**zwilch – Protein zwilch homolog in Danio rerio**

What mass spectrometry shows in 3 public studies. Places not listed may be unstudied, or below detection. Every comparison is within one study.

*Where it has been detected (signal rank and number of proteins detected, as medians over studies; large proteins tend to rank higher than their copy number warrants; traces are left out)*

* sperm [rank 2500 of 4700 (1 study)]
* PAC2 cells [rank 3400 of 6400 (1 study)]
* larval trunk [rank 4500 of 6800 (1 study)]

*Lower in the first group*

* day 14 (stationary phase) vs day 8 (exponential phase), in zebrafish PAC2 embryonic cell line cultured cells: 1.9× (n=4)
* day 28 (late stationary phase) vs day 4 (early exponential phase), in zebrafish PAC2 embryonic cell line cultured cells: 2.4× (n=3)
* day 18 (early stationary phase) vs day 7 (mid-exponential phase), in zebrafish PAC2 embryonic cell line cultured cells: 2.5× (n=3)